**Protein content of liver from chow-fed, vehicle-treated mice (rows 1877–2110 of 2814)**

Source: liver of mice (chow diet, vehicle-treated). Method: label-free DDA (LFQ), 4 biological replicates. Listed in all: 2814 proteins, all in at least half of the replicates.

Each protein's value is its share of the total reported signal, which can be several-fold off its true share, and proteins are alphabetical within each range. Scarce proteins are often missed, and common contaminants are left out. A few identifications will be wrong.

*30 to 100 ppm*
Acnat1 (Acyl-coenzyme A amino acid N-acyltransferase 1) [A2AKK5]; Acyp1 (Acylphosphatase-1) [P56376]; Ahcyl1/Ahcyl2 (S-adenosylhomocysteine hydrolase-like protein 1) [Q80SW1]; Api5 (Apoptosis inhibitor 5) [O35841]; Bnip3 (BCL2/adenovirus E1B 19 kDa protein-interacting protein 3) [O55003]; Bub3 (Mitotic checkpoint protein BUB3) [Q9WVA3]; C8a (Complement component C8 alpha chain) [Q8K182]; Cab39 (Calcium-binding protein 39) [Q06138]; Capn1 (Calpain-1 catalytic subunit) [O35350]; Capn2 (Calpain-2 catalytic subunit) [O08529]; Cd36 (Platelet glycoprotein 4) [Q08857]; Cd38 (ADP-ribosyl cyclase/cyclic ADP-ribose hydrolase 1) [P56528]; Chchd4 (Mitochondrial intermembrane space import and assembly protein 40) [Q8VEA4]; Cops5 (COP9 signalosome complex subunit 5) [O35864]; Cpn2 (Carboxypeptidase N subunit 2) [Q9DBB9]; Crk (Adapter molecule crk) [Q64010]; Dazap1 (DAZ-associated protein 1) [Q9JII5]; Dcun1d1 (DCN1-like protein 1) [Q9QZ73]; Ddx17 (Probable ATP-dependent RNA helicase DDX17) [Q501J6]; Ddx3y (ATP-dependent RNA helicase DDX3Y) [Q62095]; Dhrs11 (Dehydrogenase/reductase SDR family member 11) [Q3U0B3]; Dhrs7b (Dehydrogenase/reductase SDR family member 7B) [Q99J47]; Dnajb12 (DnaJ homolog subfamily B member 12) [Q9QYI4]; Dtx3l (E3 ubiquitin-protein ligase DTX3L) [Q3UIR3]; Dync1li1 (Cytoplasmic dynein 1 light intermediate chain 1) [Q8R1Q8].
Eefsec (Selenocysteine-specific elongation factor) [Q9JHW4]; Eftud2 (116 kDa U5 small nuclear ribonucleoprotein component) [O08810]; Fam234a (Protein FAM234A) [Q8C0Z1]; Fam98a (Protein FAM98A) [Q3TJZ6]; Fam98b (Protein FAM98B) [Q80VD1]; Flot1 (Flotillin-1) [O08917]; Gltpd2 (Glycolipid transfer protein domain-containing protein 2) [Q8K0R6]; Gna13 (Guanine nucleotide-binding protein subunit alpha-13) [P27601]; Gnai3 (Guanine nucleotide-binding protein G(i) subunit alpha-3) [Q9DC51]; Gnas (Guanine nucleotide-binding protein G(s) subunit alpha isoforms XLas) [Q6R0H7]; Hmcn1 (Hemicentin-1) [D3YXG0]; Hmgb2 (High mobility group protein B2) [P30681]; Hnrnpll (Heterogeneous nuclear ribonucleoprotein L-like) [Q921F4]; Ifi35 (Interferon-induced 35 kDa protein homolog) [Q9D8C4]; Kras (GTPase KRas) [P32883]; Ldah (Lipid droplet-associated hydrolase) [Q8BVA5]; Lpgat1 (Acyl-CoA:lysophosphatidylglycerol acyltransferase 1) [Q91YX5]; Lrrc47 (Leucine-rich repeat-containing protein 47) [Q505F5]; Lum (Lumican) [P51885]; Map4 (Microtubule-associated protein 4) [P27546]; Mapre1 (Microtubule-associated protein RP/EB family member 1) [Q61166]; Memo1 (Protein MEMO1) [Q91VH6]; Mmab (Corrinoid adenosyltransferase MMAB) [Q9D273]; Mospd2 (Motile sperm domain-containing protein 2) [Q9CWP6]; Mpp1 (55 kDa erythrocyte membrane protein) [P70290].
Mrpl45 (Large ribosomal subunit protein mL45) [Q9D0Q7]; Mrps22 (Small ribosomal subunit protein mS22) [Q9CXW2]; Mtch1 (Mitochondrial carrier homolog 1) [Q791T5]; Mvd (Diphosphomevalonate decarboxylase) [Q99JF5]; Mylk (Myosin light chain kinase, smooth muscle) [Q6PDN3]; Naa50 (N-alpha-acetyltransferase 50) [Q6PGB6]; Ndufaf3 (NADH dehydrogenase [ubiquinone] 1 alpha subcomplex assembly factor 3) [Q9JKL4]; Nedd4 (E3 ubiquitin-protein ligase NEDD4) [P46935]; Nif3l1 (NIF3-like protein 1) [Q9EQ80]; Nmi (N-myc-interactor) [O35309]; Nop58 (Nucleolar protein 58) [Q6DFW4]; Nploc4 (Nuclear protein localization protein 4 homolog) [P60670]; Nudt5 (ADP-sugar pyrophosphatase) [Q9JKX6]; Nudt8 (Mitochondrial coenzyme A diphosphatase NUDT8) [Q9CR24]; Ociad2 (OCIA domain-containing protein 2) [Q9D8W7]; P06330 (Ig heavy chain V region AC38 205.12); Pafah1b2 (Platelet-activating factor acetylhydrolase IB subunit alpha2) [Q61206]; Pafah2 (Platelet-activating factor acetylhydrolase 2, cytoplasmic) [Q8VDG7]; Pdxdc1 (Pyridoxal-dependent decarboxylase domain-containing protein 1) [Q99K01]; Pex19 (Peroxisomal biogenesis factor 19) [Q8VCI5]; Pex5 (Peroxisomal targeting signal 1 receptor) [O09012]; Pfas (Phosphoribosylformylglycinamidine synthase) [Q5SUR0]; Pmpcb (Mitochondrial-processing peptidase subunit beta) [Q9CXT8]; Ppm1a (Protein phosphatase 1A) [P49443]; Ppp2r2a (Serine/threonine-protein phosphatase 2A 55 kDa regulatory subunit B alpha isoform) [Q6P1F6].
Prkaa2 (5'-AMP-activated protein kinase catalytic subunit alpha-2) [Q8BRK8]; Prxl2b (Prostamide/prostaglandin F synthase) [Q9DB60]; Q9CYS6 (Uncharacterized protein C2orf72 homolog); Rab9a (Ras-related protein Rab-9A) [Q9R0M6]; Rbm14 (RNA-binding protein 14) [Q8C2Q3]; Rbm8a (RNA-binding protein 8A) [Q9CWZ3]; Rbpms2 (RNA-binding protein with multiple splicing 2) [Q8VC52]; Rnpep (Aminopeptidase B) [Q8VCT3]; S100a10 (Protein S100-A10) [P08207]; Saa2 (Serum amyloid A-2 protein) [P05367]; Sae1 (SUMO-activating enzyme subunit 1) [Q9R1T2]; Selenoo (Protein adenylyltransferase SelO, mitochondrial) [Q9DBC0]; Sirt3 (NAD-dependent protein deacetylase sirtuin-3) [Q8R104]; Sirt5 (NAD-dependent protein deacylase sirtuin-5, mitochondrial) [Q8K2C6]; Slc6a12 (Sodium- and chloride-dependent betaine transporter) [P31651]; Slc6a13 (Sodium- and chloride-dependent GABA transporter 2) [P31649]; Snrnp200 (U5 small nuclear ribonucleoprotein 200 kDa helicase) [Q6P4T2]; Snx12 (Sorting nexin-12) [O70493]; Stx4 (Syntaxin-4) [P70452]; Tfr2 (Transferrin receptor protein 2) [Q9JKX3]; Tinagl1 (Tubulointerstitial nephritis antigen-like) [Q99JR5]; Tm9sf2 (Transmembrane 9 superfamily member 2) [P58021]; Tmod3 (Tropomodulin-3) [Q9JHJ0]; Tnpo1 (Transportin-1) [Q8BFY9]; Tor1aip1 (Torsin-1A-interacting protein 1) [Q921T2].
Tor1aip2 (Torsin-1A-interacting protein 2) [Q8BYU6]; Trim28 (Transcription intermediary factor 1-beta) [Q62318]; Ufsp2 (Ufm1-specific protease 2) [Q99K23]; Usp10 (Ubiquitin carboxyl-terminal hydrolase 10) [P52479]; Usp9x (Ubiquitin carboxyl-terminal hydrolase 9X) [P70398]; Vps26b (Vacuolar protein sorting-associated protein 26B) [Q8C0E2]; Vps4b (Vacuolar protein sorting-associated protein 4B) [P46467]; Xpo7 (Exportin-7) [Q9EPK7].

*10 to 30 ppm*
Abcf2 (ATP-binding cassette sub-family F member 2) [Q99LE6]; Abhd6 (Monoacylglycerol lipase ABHD6) [Q8R2Y0]; Acot4 (Peroxisomal succinyl-coenzyme A thioesterase) [Q8BWN8]; Acsl4 (Long-chain-fatty-acid--CoA ligase 4) [Q9QUJ7]; Ank1 (Ankyrin-1) [Q02357]; Ankfy1 (Rabankyrin-5) [Q810B6]; Arl6ip5 (PRA1 family protein 3) [Q8R5J9]; Arsb (Arylsulfatase B) [P50429]; Atp13a1 (Endoplasmic reticulum transmembrane helix translocase) [Q9EPE9]; Atp6v1g1 (V-type proton ATPase subunit G 1) [Q9CR51]; Bgn (Biglycan) [P28653]; Bri3bp (BRI3-binding protein) [Q8BXV2]; Cfap157 (Cilia- and flagella-associated protein 157) [Q0VFX2]; Cfd (Complement factor D) [P03953]; Ckb (Creatine kinase B-type) [Q04447]; Cmah (Cytidine monophosphate-N-acetylneuraminic acid hydroxylase) [Q61419]; Cobll1 (Cordon-bleu protein-like 1) [Q3UMF0]; Col1a1 (Collagen alpha-1(I) chain) [P11087]; Cops3 (COP9 signalosome complex subunit 3) [O88543]; Cops7a (COP9 signalosome complex subunit 7a) [Q9CZ04]; Coro7 (Coronin-7) [Q9D2V7]; Cox7a2l (Cytochrome c oxidase subunit 7A2-like, mitochondrial) [Q61387]; Cryl1 (Lambda-crystallin homolog) [Q99KP3]; Ctsl (Procathepsin L) [P06797]; Cul4a (Cullin-4A) [Q3TCH7].
Cyp3a25 (Cytochrome P450 3A25) [O09158]; Dag1 (Dystroglycan 1) [Q62165]; Dcaf8 (DDB1- and CUL4-associated factor 8) [Q8N7N5]; Ddx19a (ATP-dependent RNA helicase DDX19A) [Q61655]; Dnajb4 (DnaJ homolog subfamily B member 4) [Q9D832]; Eea1 (Early endosome antigen 1) [Q8BL66]; Efl1 (Elongation factor-like GTPase 1) [Q8C0D5]; Eif2b2 (Translation initiation factor eIF2B subunit beta) [Q99LD9]; Emc2 (ER membrane protein complex subunit 2) [Q9CRD2]; Emc4 (ER membrane protein complex subunit 4) [Q9CZX9]; Ero1b (ERO1-like protein beta) [Q8R2E9]; Fam210a (Protein FAM210A) [Q8BGY7]; Fetub (Fetuin-B) [Q9QXC1]; Fkbp5 (Peptidyl-prolyl cis-trans isomerase FKBP5) [Q64378]; Fubp1 (Far upstream element-binding protein 1) [Q91WJ8]; Gm2a (Ganglioside GM2 activator) [Q60648]; Gmppa (Mannose-1-phosphate guanylyltransferase regulatory subunit alpha) [Q922H4]; Gosr2 (Golgi SNAP receptor complex member 2) [O35166]; Gpx3 (Glutathione peroxidase 3) [P46412]; Hdac2 (Histone deacetylase 2) [P70288]; Hmbs (Porphobilinogen deaminase) [P22907]; Hp1bp3 (Heterochromatin protein 1-binding protein 3) [Q3TEA8]; Hpcal1/Hpca (Hippocalcin-like protein 1) [P62748]; Htra2 (Serine protease HTRA2, mitochondrial) [Q9JIY5]; Iba57 (Iron-sulfur cluster assembly factor IBA57, mitochondrial) [Q8CAK1].
Igbp1 (Immunoglobulin-binding protein 1) [Q61249]; Itga1 (Integrin alpha-1) [Q3V3R4]; Khdrbs1 (KH domain-containing, RNA-binding, signal transduction-associated protein 1) [Q60749]; Kif5b (Kinesin-1 heavy chain) [Q61768]; L3hypdh (Trans-L-3-hydroxyproline dehydratase) [Q9CXA2]; Larp1 (La-related protein 1) [Q6ZQ58]; Letmd1 (LETM1 domain-containing protein 1) [Q924L1]; Lmf2 (Lipase maturation factor 2) [Q8C3X8]; Mat2b (Methionine adenosyltransferase 2 subunit beta) [Q99LB6]; Mboat7 (Membrane-bound acylglycerophosphatidylinositol O-acyltransferase MBOAT7) [Q8CHK3]; Mesd (LRP chaperone MESD) [Q9ERE7]; Mrpl14 (Large ribosomal subunit protein uL14m) [Q9D1I6]; Mrpl15 (Large ribosomal subunit protein uL15m) [Q9CPR5]; Mrpl41 (Large ribosomal subunit protein mL41) [Q9CQN7]; Mrpl50 (Large ribosomal subunit protein mL50) [Q8VDT9]; Mrps11 (Small ribosomal subunit protein uS11m) [Q9DCA2]; Mrps2 (Small ribosomal subunit protein uS2m) [Q924T2]; Mrps21 (Small ribosomal subunit protein bS21m) [P58059]; Mrps34 (Small ribosomal subunit protein mS34) [Q9JIK9]; Myg1 (MYG1 exonuclease) [Q9JK81]; Naa10/Naa11 (N-alpha-acetyltransferase 10) [Q9QY36]; Nme3 (Nucleoside diphosphate kinase 3) [Q9WV85]; Npc1 (NPC intracellular cholesterol transporter 1) [O35604]; Npc2 (NPC intracellular cholesterol transporter 2) [Q9Z0J0]; Oard1 (ADP-ribose glycohydrolase OARD1) [Q8R5F3].
P03987 (Ig gamma-3 chain C region); Parp9 (Protein mono-ADP-ribosyltransferase PARP9) [Q8CAS9]; Pex11g (Peroxisomal membrane protein 11C) [Q6P6M5]; Pik3ap1 (Phosphoinositide 3-kinase adapter protein 1) [Q9EQ32]; Pin1 (Peptidyl-prolyl cis-trans isomerase NIMA-interacting 1) [Q9QUR7]; Pir (Pirin) [Q9D711]; Plaa (Phospholipase A-2-activating protein) [P27612]; Plxnb2 (Plexin-B2) [B2RXS4]; Ppox (Protoporphyrinogen oxidase) [P51175]; Ppp6r3 (Serine/threonine-protein phosphatase 6 regulatory subunit 3) [Q922D4]; Prmt1 (Protein arginine N-methyltransferase 1) [Q9JIF0]; Psmb9 (Proteasome subunit beta type-9) [P28076]; Ptgs1 (Prostaglandin G/H synthase 1) [P22437]; Ptpn6 (Tyrosine-protein phosphatase non-receptor type 6) [P29351]; Pygb (Glycogen phosphorylase, brain form) [Q8CI94]; Pym1 (Partner of Y14 and mago) [Q8CHP5]; Q8VE95 (UPF0598 protein C8orf82 homolog); Rad23a (UV excision repair protein RAD23 homolog A) [P54726]; Raly (RNA-binding protein Raly) [Q64012]; Rbm47 (RNA-binding protein 47) [Q91WT8]; Rhot1 (Mitochondrial Rho GTPase 1) [Q8BG51]; Ruvbl2 (RuvB-like 2) [Q9WTM5]; S100a13 (Protein S100-A13) [P97352]; Scamp1 (Secretory carrier-associated membrane protein 1) [Q8K021]; Sco1 (Protein SCO1 homolog, mitochondrial) [Q5SUC9].
Sec23ip (SEC23-interacting protein) [Q6NZC7]; Sel1l (Protein sel-1 homolog 1) [Q9Z2G6]; Septin11 (Septin-11) [Q8C1B7]; Sf3a1 (Splicing factor 3A subunit 1) [Q8K4Z5]; Slc1a2 (Excitatory amino acid transporter 2) [P43006]; Slc25a45 (Solute carrier family 25 member 45) [Q8CFJ7]; Smu1 (WD40 repeat-containing protein SMU1) [Q3UKJ7]; Snx6 (Sorting nexin-6) [Q6P8X1]; Spryd4 (SPRY domain-containing protein 4) [Q91WK1]; Srsf6 (Serine/arginine-rich splicing factor 6) [Q3TWW8]; Stim1 (Stromal interaction molecule 1) [P70302]; Stx12 (Syntaxin-12) [Q9ER00]; Tcea1 (Transcription elongation factor A protein 1) [P10711]; Tm9sf1 (Transmembrane 9 superfamily member 1) [Q9DBU0]; Tmem126a (Transmembrane protein 126A) [Q9D8Y1]; Tpk1 (Thiamine pyrophosphokinase 1) [Q9R0M5]; Trabd (TraB domain-containing protein) [Q99JY4]; Tspan9 (Tetraspanin-9) [Q8BJU2]; Uba5 (Ubiquitin-like modifier-activating enzyme 5) [Q8VE47]; Ubap2l (Ubiquitin-associated protein 2-like) [Q80X50]; Ubxn4 (UBX domain-containing protein 4) [Q8VCH8]; Vac14 (Protein VAC14 homolog) [Q80WQ2]; Vps25 (Vacuolar protein-sorting-associated protein 25) [Q9CQ80]; Wdr33 (pre-mRNA 3' end processing protein WDR33) [Q8K4P0]; Xpo1 (Exportin-1) [Q6P5F9].
Ythdf3 (YTH domain-containing family protein 3) [Q8BYK6].